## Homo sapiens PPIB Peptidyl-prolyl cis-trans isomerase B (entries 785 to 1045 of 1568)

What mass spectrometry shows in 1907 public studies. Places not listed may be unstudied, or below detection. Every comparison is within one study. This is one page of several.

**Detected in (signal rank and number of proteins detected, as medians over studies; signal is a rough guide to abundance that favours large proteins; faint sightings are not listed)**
• OSU-CLL cells	rank 170 of 840 (1 study)
• GSC456 glioblastoma stem cells	rank 500 of 7000 (1 study)
• outer annulus fibrosus	rank 230 of 1500 (1 study)
• Ewing sarcoma xenograft tumors (Homo sapiens with Mus musculus)	rank 460 of 5600 (1 study)
• left atrium	rank 440 of 5300 (1 study)
• entorhinal cortex	rank 420 of 4800 (1 study)
• frontal lobe	rank 330 of 3000 (1 study)
• feces (microbial community with Homo sapiens)	rank 250 of 1600 (1 study)
• gingival crevicular fluid (Homo sapiens with microbial community)	rank 310 of 2500 (1 study)
• urothelial tumoroids	rank 380 of 3800 (1 study)
• kidney	rank 330 of 2700 (10 studies, middle half 240 to 390)
• dental calculus (microbial community with Homo sapiens)	rank 60 of 90 (2 studies, 52 to 67)
• myospheres	rank 310 of 2500 (1 study)
• A549-hACE2 cells (Homo sapiens with Severe acute respiratory syndrome coronavirus 2)	rank 520 of 6700 (1 study)
• cerebral cortex	rank 470 of 5500 (5 studies, 120 to 1100)
• HPB-ALL cells	rank 360 of 3200 (1 study)
• myocardium	rank 340 of 2800 (1 study)
• HFFF-TERT fibroblasts (Homo sapiens with human cytomegalovirus)	rank 490 of 5800 (1 study)
• NCI-H660 cells	rank 630 of 9500 (1 study)
• epiretinal membrane	rank 220 of 1200 (1 study)
• renal proximal tubular epithelial cells	rank 560 of 7500 (1 study)
• abdominal aorta	rank 160 of 600 (1 study)
• sonicate fluid	rank 280 of 1900 (2 studies, 140 to 430)
• imBMEP-A cells	rank 390 of 3500 (1 study)
• Huh7 cells (Homo sapiens with Zika virus)	rank 280 of 1800 (1 study)
• testis	rank 410 of 3900 (2 studies, 360 to 460)
• neural stem cell spheroids	rank 340 of 2600 (1 study)
• trigeminal ganglion	rank 320 of 2300 (1 study)
• dental pulp	rank 200 of 870 (1 study)
• sperm	rank 340 of 2600 (9 studies, middle half 270 to 550)
• uterosacral ligament	rank 200 of 870 (1 study)
• glomeruli	rank 410 of 3800 (2 studies, 400 to 430)
• air-liquid interface bronchial epithelial cultures (Homo sapiens with Rhinovirus C)	rank 290 of 1900 (1 study)
• RT-112 cells	rank 340 of 2600 (2 studies, 98 to 580)
• articular cartilage	rank 170 of 630 (3 studies, 69 to 300)
• midbrain organoids	rank 450 of 4400 (2 studies, 190 to 710)
• olfactory bulb	rank 380 of 3000 (2 studies, 220 to 530)
• renal proximal tubular epithelial cells (Homo sapiens with BK polyomavirus)	rank 590 of 7500 (1 study)
• PeTa cells	rank 420 of 3700 (1 study)
• embryoid bodies	rank 590 of 7200 (1 study)
• retina	rank 450 of 4100 (2 studies, 310 to 590)
• femoral artery	rank 430 of 3600 (1 study)
• low-grade serous ovarian cancer cells	rank 410 of 3400 (1 study)
• dermal interstitial fluid	rank 250 of 1300 (1 study)
• tumor interstitial fluid	rank 340 of 2200 (1 study)
• intervertebral disc (Homo sapiens with Mycobacterium tuberculosis)	rank 270 of 1400 (1 study)
• muscle-tendon tissue	rank 390 of 3000 (1 study)
• adrenal medulla	rank 350 of 2400 (1 study)
• P12-ICHIKAWA cells	rank 420 of 3300 (1 study)
• vertebral bone marrow	rank 200 of 760 (1 study)
• SCaBER cells	rank 540 of 5400 (1 study)
• right atrium	rank 540 of 5200 (2 studies, 440 to 640)
• ileal surface epithelium	rank 240 of 1100 (1 study)
• kidney tubulointerstitium	rank 620 of 6800 (1 study)
• telencephalic organoids	rank 580 of 5900 (1 study)
• arterial media	rank 200 of 670 (1 study)
• MCF7-TR cells	rank 270 of 1300 (1 study)
• saliva (microbial community with Homo sapiens)	rank 260 of 1100 (1 study)
• saliva	rank 210 of 740 (13 studies, middle half 170 to 260)
• brain	rank 520 of 4500 (4 studies, 230 to 740)
• middle temporal gyrus	rank 440 of 3200 (1 study)
• peritoneum	rank 140 of 320 (1 study)
• vertebral bone	rank 150 of 360 (1 study)
• coronary artery	rank 230 of 880 (1 study)
• hippocampus	rank 510 of 4100 (4 studies, 290 to 870)
• mitral valve	rank 430 of 3000 (1 study)
• ocular surface	rank 320 of 1600 (1 study)
• heart	rank 430 of 2800 (5 studies, 380 to 630)
• C-33 A cells	rank 300 of 1400 (1 study)
• MOLT-4 cells	rank 610 of 5600 (2 studies, 580 to 640)
• lymphoblastoid cells	rank 490 of 3600 (2 studies, 350 to 630)
• kidney stone	rank 160 of 400 (1 study)
• iPS cells	rank 470 of 3400 (5 studies, 130 to 540)
• sensorimotor cortex	rank 470 of 3200 (1 study)
• drain fluid	rank 320 of 1500 (1 study)
• glomerulus	rank 340 of 1600 (6 studies, 160 to 460)
• cerebellum	rank 510 of 3700 (5 studies, 430 to 660)
• left atrial appendage	rank 390 of 2200 (1 study)
• interventricular septum	rank 620 of 5400 (1 study)
• peripheral nerve	rank 180 of 450 (1 study)
• lung airway cells	rank 330 of 1500 (1 study)
• blood serum	rank 200 of 540 (4 studies, 55 to 430)
• substantia nigra	rank 600 of 4800 (3 studies, 390 to 840)
• sural nerve	rank 260 of 920 (1 study)
• frontal cortex	rank 520 of 3500 (6 studies, 240 to 950)
• wound fluid	rank 240 of 750 (1 study)
• lens capsule	rank 230 of 680 (2 studies, 220 to 240)
• cerebellar cortex	rank 340 of 1500 (1 study)
• premotor cortex	rank 540 of 3700 (1 study)
• Patu-T cells	rank 470 of 2800 (1 study)
• MSTO-211H spheroids	rank 170 of 360 (1 study)
• temporal lobe	rank 570 of 3800 (1 study)
• small airway	rank 480 of 2600 (1 study)
• K029A cells	rank 760 of 6600 (1 study)
• iris	rank 490 of 2800 (1 study)
• sweat	rank 280 of 920 (2 studies, 280 to 290)
• jaw bone	rank 130 of 190 (1 study)
• urine	rank 340 of 1300 (10 studies, middle half 250 to 460)
• tear fluid and conjunctival cells	rank 320 of 1100 (1 study)
• right atrial appendage	rank 620 of 3900 (1 study)
• alveoli	rank 370 of 1400 (1 study)
• B-ALL cells	rank 420 of 1800 (1 study)
• occipital cortex	rank 620 of 3800 (1 study)
• epidermis	rank 460 of 2100 (4 studies, 250 to 1100)
• B cells	rank 540 of 2900 (3 studies, 260 to 760)
• cartilage	rank 250 of 620 (1 study)
• umbilical cord blood	rank 480 of 2200 (1 study)
• cerebrospinal fluid	rank 300 of 860 (25 studies, middle half 260 to 320)
• intervertebral disc	rank 380 of 1400 (1 study)
• left ventricle	rank 730 of 5000 (5 studies, 690 to 840)
• LM2 cells	rank 890 of 7400 (1 study)
• 3D intestinal model	rank 340 of 1100 (1 study)
• HEK293T cells (Homo sapiens with Human immunodeficiency virus 1)	rank 310 of 890 (1 study)
• amniotic fluid cells	rank 440 of 1800 (3 studies, 41 to 940)
• NCM460 cells	rank 390 of 1300 (1 study)
• 3D intestinal model (Homo sapiens with Entamoeba histolytica)	rank 380 of 1200 (1 study)
• parietal cortex	rank 650 of 3700 (1 study)
• surgical drain fluid	rank 450 of 1700 (1 study)
• skin dermal-epidermal junction	rank 340 of 920 (1 study)
• dorsolateral prefrontal cortex	rank 610 of 2800 (1 study)
• MDA-MB-435 cells	rank 530 of 2000 (1 study)
• nasal secretions	rank 440 of 1400 (1 study)
• neural retina	rank 340 of 810 (1 study)
• lung fibroblasts on scaffold	rank 250 of 390 (1 study)
• heart left ventricle	rank 700 of 3100 (5 studies, 550 to 1700)
• tubulointerstitium	rank 460 of 1300 (1 study)
• inner foreskin	rank 310 of 580 (1 study)
• blood	rank 580 of 2100 (2 studies, 320 to 850)
• buccal epithelial cells	rank 270 of 440 (1 study)
• thrombus	rank 540 of 1800 (2 studies, 440 to 640)
• motor cortex	rank 710 of 3000 (1 study)
• white matter	rank 580 of 2000 (6 studies, 360 to 1400)
• prefrontal cortex	rank 530 of 1600 (3 studies, 450 to 840)
• naive pluripotent stem cells	rank 860 of 4300 (1 study)
• outer foreskin	rank 330 of 600 (1 study)
• thymus	rank 750 of 3100 (1 study)
• aqueous humor	rank 380 of 780 (5 studies, 310 to 480)
• medulla oblongata	rank 760 of 2900 (1 study)
• blood plasma	rank 440 of 960 (4 studies, 400 to 550)
• intestine	rank 700 of 2400 (2 studies, 430 to 970)
• CHP-212 cells	rank 640 of 1900 (1 study)
• feces	rank 370 of 610 (1 study)
• kidney tubules	rank 1100 of 5000 (1 study)
• bronchoalveolar lavage fluid (Homo sapiens with Severe acute respiratory syndrome coronavirus 2)	rank 430 of 720 (1 study)
• amygdala	rank 660 of 1700 (1 study)
• carotid artery	rank 570 of 1300 (2 studies, 170 to 980)
• soleus muscle	rank 970 of 3600 (1 study)
• mammary gland	rank 520 of 950 (1 study)
• follicular fluid	rank 530 of 980 (1 study)
• inner limiting membrane	rank 460 of 670 (1 study)
• right ventricle myocardium	rank 930 of 2600 (1 study)
• left ventricle myocardium	rank 940 of 2700 (3 studies, 280 to 1100)
• HEK293T cells (Homo sapiens with Human immunodeficiency virus 2)	rank 520 of 820 (1 study)
• temporal cortex	rank 1300 of 4800 (2 studies, 1200 to 1300)
• lens	rank 650 of 980 (1 study)
• SCC13 cells	rank 1400 of 4400 (1 study)
• skeletal muscle fibers	rank 930 of 1800 (3 studies, 730 to 1000)
• SUIT-2.028 cells	rank 910 of 1700 (1 study)
• skeletal muscle	rank 1100 of 2300 (14 studies, middle half 850 to 1200)
• bone marrow reticulocytes	rank 950 of 1700 (1 study)
• dental plaque (microbial community with Homo sapiens)	rank 1200 of 2500 (1 study)
• infected red blood cells (Plasmodium falciparum with Homo sapiens)	rank 1100 of 1900 (1 study)
• type 1 skeletal muscle fibers	rank 1100 of 1900 (1 study)
• type 2 skeletal muscle fibers	rank 1200 of 1900 (1 study)

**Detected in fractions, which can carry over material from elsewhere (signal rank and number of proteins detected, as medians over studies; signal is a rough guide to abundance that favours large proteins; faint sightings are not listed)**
• placenta, culture medium	rank 1 of 360 (1 study)
• Expi293F cells, extracellular vesicles	rank 8 of 2900 (1 study)
• THP-1 cells, culture medium	rank 7 of 2000 (1 study)
• NLF cells, plasma membrane	rank 12 of 4300 (1 study)
• HEK293T cells, SEC61b-positive ER membrane vesicles	rank 8 of 1700 (1 study)
• neuroblastoma xenograft, plasma membrane	rank 13 of 4300 (1 study)
• engineered vascular tissue, soluble extract	rank 18 of 8100 (1 study)
• iPSC-derived cardiac fibroblast matrix, decellularized extracellular matrix	rank 17 of 5700 (1 study)
• SH-SY5Y cells, plasma membrane	rank 16 of 4600 (1 study)
• HEK293F cells, microsomes	rank 14 of 3500 (1 study)
• K562 cells, mitochondria soluble fraction	rank 12 of 2200 (1 study)
• NBL-S cells, plasma membrane	rank 20 of 4800 (1 study)
• KM12L4a cells, culture medium	rank 16 of 2700 (1 study)
• HEK293T cells, REEP5-positive ER membrane vesicles	rank 19 of 3700 (1 study)
• LoVo cells, culture medium	rank 15 of 2100 (1 study)
• SK-N-AS cells, plasma membrane	rank 22 of 4400 (1 study)
• colorectal cancer organoids, culture medium	rank 21 of 3700 (1 study)
• engineered vascular tissue, ECM-enriched extract (guanidine)	rank 33 of 7800 (1 study)
• pancreatic cancer stem cells, culture medium	rank 14 of 1400 (1 study)
• activated naive B cells, organelles	rank 9 of 470 (1 study)
• RKO cells, culture medium	rank 20 of 2200 (1 study)
• pancreatic cancer cells, culture medium	rank 17 of 1300 (1 study)
• KBM-7 cells, chromatin	rank 27 of 3200 (1 study)
• metastatic melanoma tissue, extracellular vesicles	rank 37 of 6000 (1 study)
• glioblastoma cells, mitochondria-associated membranes	rank 42 of 7500 (1 study)
• MCF7 cells, membrane and organelle fraction	rank 21 of 1800 (1 study)
• K562 cells, mitochondria insoluble fraction	rank 26 of 2700 (1 study)
• IMR-5 cells, plasma membrane	rank 34 of 4500 (1 study)
• aorta, heparin cation exchange peak	rank 22 of 1900 (1 study)
• foreskin fibroblasts, cytoplasm	rank 39 of 5900 (1 study)
• BJ fibroblasts, protein aggregates	rank 21 of 1500 (1 study)
• spinal microtissues, culture medium	rank 16 of 830 (1 study)
• COLO 205 cells, culture medium	rank 27 of 2200 (1 study)
• ASC52telo cells, extracellular vesicles	rank 35 of 3700 (1 study)
• fibroblasts, mitochondria-enriched membranes	rank 34 of 3100 (1 study)
• IMR-90 cells, soluble fraction	rank 52 of 7100 (1 study)
• SK-N-BE(2)-C cells, plasma membrane	rank 44 of 4900 (1 study)
• U2OS cells, mitochondrial membranes	rank 39 of 3600 (1 study)
• SW480 cells, culture medium	rank 40 of 3700 (2 studies, 35 to 46)
• HAP1 cells, nucleus	rank 33 of 2400 (1 study)
• HAP1 cells, mitochondria	rank 37 of 2700 (1 study)
• A549 cells, early endosomes (Homo sapiens with Influenza A virus)	rank 62 of 7400 (1 study)
• stomach, ultrafiltrate below 10 kDa	rank 30 of 1700 (1 study)
• NB-EBC1 cells, plasma membrane	rank 53 of 5000 (1 study)
• HCT116 cells, culture medium	rank 38 of 2400 (2 studies, 24 to 51)
• HT-29 cells, culture medium	rank 36 of 2200 (1 study)
• fibroblasts, mitochondria	rank 38 of 2300 (1 study)
• appendix, lysosome-enriched fraction	rank 37 of 2100 (1 study)
• SH-SY5Y cells, extracellular neuromelanin-like granules	rank 35 of 1900 (1 study)
• iPSC-derived cardiomyocytes, culture medium	rank 33 of 1500 (1 study)
• ARPE-19 cells, late endosomes	rank 42 of 2400 (1 study)
• prostate cancer cells, culture medium	rank 52 of 3600 (2 studies, 30 to 75)
• THP-1 macrophages, lipid droplets	rank 35 of 1600 (1 study)
• liver, microsomes	rank 56 of 3800 (1 study)
• MDS-L cells, nucleus	rank 45 of 2400 (1 study)
• HEK293T cells, culture medium	rank 42 of 1600 (1 study)
• NCCIT cells, membranes	rank 63 of 3400 (1 study)
• brain microvascular endothelial cells, culture medium	rank 46 of 1700 (1 study)
• lung, soluble fraction	rank 55 of 2300 (1 study)
• ARPE-19 cells, early endosomes	rank 62 of 2600 (1 study)
• HEK293T cells, lysosomes	rank 65 of 2700 (1 study)
• U2OS cells, mitochondria-enriched membranes	rank 79 of 3900 (1 study)
• A431 cells, culture medium	rank 43 of 1100 (1 study)
• umbilical vein endothelial cells, mitochondria (Homo sapiens with Acinetobacter baumannii)	rank 65 of 2600 (1 study)
• HaCaT cells, culture medium	rank 43 of 1100 (3 studies, 33 to 150)
• 1411H cells, culture medium	rank 41 of 990 (1 study)
• DOK cells, migrasomes	rank 62 of 2300 (1 study)
• stomach, ultrafiltrate fraction (<10 kDa)	rank 27 of 410 (1 study)
• Kelly cells, plasma membrane	rank 77 of 3400 (1 study)
• pancreatic ductal adenocarcinoma cells, secretome	rank 74 of 3100 (1 study)
• fibroblasts, organelles	rank 110 of 6700 (1 study)
• HEK293T cells, microsomes	rank 110 of 6400 (1 study)
• pancreatic stellate cells, culture medium	rank 63 of 2100 (1 study)
• IMR-90 cells, insoluble fraction	rank 120 of 7300 (1 study)
• A549 cells, culture medium	rank 75 of 2900 (2 studies, 59 to 91)
• MCF-7 cells, culture medium	rank 34 of 580 (1 study)
• salivary pellicle, pellicle	rank 30 of 450 (1 study)
• MDA-MB-231 cells, nucleus	rank 97 of 4600 (1 study)
• BEAS-2B cells, nucleus	rank 86 of 3600 (1 study)
• brain microvascular endothelial cells, extracellular vesicles	rank 68 of 2200 (2 studies, 30 to 110)
• fibroblasts, organelles (Homo sapiens with Murine respirovirus)	rank 120 of 6700 (1 study)
• A549 cells, late endosomes (Homo sapiens with Influenza A virus)	rank 120 of 7200 (1 study)
• 3D bone model, culture medium	rank 70 of 2300 (1 study)
• mesenchymal stromal cells, extracellular vesicles	rank 69 of 2200 (1 study)
• THP-1 macrophages, culture medium	rank 51 of 1200 (3 studies, 43 to 140)
• bone marrow mesenchymal stromal cells, culture medium	rank 50 of 1100 (2 studies, 48 to 51)
• trophectoderm stem cells, nanovesicles	rank 68 of 2100 (1 study)
• HEK293 cells, mitochondria	rank 88 of 3400 (5 studies, 24 to 110)
• HEK293 cells, soluble fraction	rank 99 of 4300 (1 study)
• adipocytes, culture medium	rank 61 of 1600 (1 study)
• glioblastoma cells, culture medium	rank 76 of 2300 (2 studies, 69 to 82)
• glomerulus, cellular fraction	rank 75 of 2300 (1 study)
• lung cancer cell lines, culture medium	rank 100 of 4100 (1 study)
• lung, insoluble fraction	rank 59 of 1400 (1 study)
• adipocytes, mitochondria	rank 72 of 2000 (1 study)
• adipose-derived mesenchymal stromal cells, culture medium	rank 48 of 880 (3 studies, 43 to 120)
• kidney organoids, cellular fraction	rank 100 of 4100 (1 study)